Title: Rattus norvegicus Vcpip1 (Deubiquitinating protein VCPIP1) [Q8CF97]

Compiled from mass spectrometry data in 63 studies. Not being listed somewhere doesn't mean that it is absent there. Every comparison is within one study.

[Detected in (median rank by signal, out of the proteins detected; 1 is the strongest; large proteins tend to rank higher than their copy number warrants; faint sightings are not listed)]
  spermatocytes; no. 390 of 4300 (1 study)
  lateral septum; no. 390 of 3800 (1 study)
  spermatids; no. 450 of 4200 (1 study)
  neocortex; no. 470 of 3300 (1 study)
  neurointermediate lobe of pituitary; no. 840 of 7400 (2 studies, 750 to 930)
  medial prefrontal cortex; no. 830 of 4500 (1 study)
  frontal cortex; no. 1100 of 5800 (2 studies, 920 to 1300)
  Sertoli cells; no. 1100 of 4400 (1 study)
  medial amygdala; no. 1200 of 4500 (1 study)
  cortical neurons; no. 1200 of 4700 (1 study)
  hippocampus; no. 1200 of 4600 (8 studies, middle half 1100 to 1500)
  nucleus accumbens; no. 1500 of 5900 (2 studies, 1200 to 1700)
  spleen; no. 1100 of 2600 (1 study)
  testis; no. 1100 of 2900 (3 studies, 990 to 1600)
  RCS cells; no. 1200 of 3400 (1 study)
  INS-1 832/13 cells; no. 1300 of 3200 (1 study)
  INS-1E cells; no. 2200 of 10000 (1 study)
  thymus; no. 1500 of 3800 (1 study)
  spinal cord; no. 1900 of 5500 (4 studies, 1400 to 2700)
  INS-1 cells; no. 1800 of 5000 (1 study)
  trigeminal ganglion; no. 1800 of 4800 (1 study)
  cerebellar white matter; no. 1900 of 4900 (1 study)
  cardiomyocytes; no. 2000 of 5500 (1 study)
  brain; no. 1600 of 3300 (8 studies, middle half 1400 to 2100)
  cerebellum molecular layer; no. 2000 of 5100 (1 study)
  oligodendrocyte precursor cells; no. 1600 of 3400 (1 study)
  PC12 cells; no. 1500 of 2900 (2 studies, 1000 to 2100)
  lung; no. 2100 of 5100 (3 studies, 1600 to 2400)
  heart primordium; no. 2600 of 7200 (1 study)
  prostate; no. 1900 of 3900 (1 study)
  primitive heart tube; no. 2600 of 7100 (1 study)
  NR8383 cells; no. 2500 of 6000 (1 study)
  cerebral cortex; no. 2100 of 3900 (1 study)
  liver; no. 2100 of 3500 (9 studies, middle half 1500 to 2400)
  submandibular gland; no. 2400 of 4700 (1 study)
  astrocytes; no. 2200 of 3700 (1 study)
  heart; no. 3300 of 6500 (2 studies, 2600 to 4000)
  kidney; no. 3300 of 6200 (4 studies, 1800 to 4100)
  right atrium; no. 3300 of 5700 (1 study)
  left atrium; no. 3300 of 5600 (1 study)
  cultured neuronal cells; no. 3600 of 6300 (1 study)
  left ventricle; no. 3500 of 5400 (1 study)
  right ventricle; no. 3500 of 5300 (1 study)
  bone marrow mesenchymal stromal cells; no. 4800 of 7300 (1 study)

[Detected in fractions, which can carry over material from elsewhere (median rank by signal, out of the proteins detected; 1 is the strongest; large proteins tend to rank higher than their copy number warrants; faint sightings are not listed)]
  frontal cortex, synaptosomes; no. 770 of 6700 (1 study)
  brain, synaptic vesicles; no. 730 of 3200 (1 study)
  INS-1E cells, cytoplasm; no. 1100 of 6800 (1 study)

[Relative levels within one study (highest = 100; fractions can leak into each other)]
  testis 100, brain 87, spleen 68, liver 38, down to kidney 26
  testis 100, lung 40, kidney 28
  fractions of INS-1E cells: cytoplasm 100, whole 33, membranes 8, nucleus 7

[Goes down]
  bronchopulmonary dysplasia model with vehicle vs sham, in lungs of neonatal rats: quantified only in Sham (n=6)

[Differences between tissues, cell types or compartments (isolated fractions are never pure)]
  cytoplasm vs total lysate, in Rattus norvegicus INS-1E cells: 2.3-fold higher (n=3)
  membrane fraction vs total lysate, in Rattus norvegicus INS-1E cells: 5.2-fold lower (n=3)
  nucleus vs total lysate, in Rattus norvegicus INS-1E cells: 4.6-fold lower (n=3)
  liver vs brain, in Rattus norvegicus: 2.4-fold lower (n=8, technical repeats)
  testis vs liver, both fresh frozen, in Rattus norvegicus: 2.5-fold higher (n=4)
  testis vs kidney, in Rattus norvegicus: 3.6-fold higher (n=4)

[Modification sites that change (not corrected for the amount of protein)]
  S130 phosphorylation (Q8CF97): polymyxin B (1.0 mg/kg, 1 h) vs vehicle, in brain of adult male Sprague-Dawley rats: 6.3-fold higher (n=5)
  S756 phosphorylation (Q8CF97): DNP vs untreated, in differentiated rat L6 myotubes: 1.7-fold lower (n=4)
  S756 phosphorylation (Q8CF97): hyperosmotic stress vs untreated, in differentiated rat L6 myotubes: 1.7-fold higher (n=3)
  S993 phosphorylation (Q8CF97): heat stress vs untreated, in differentiated rat L6 myotubes: 81-fold lower (n=4)
  T760 phosphorylation (Q8CF97): hyperosmotic stress vs untreated, in differentiated rat L6 myotubes: 1.7-fold higher (n=3)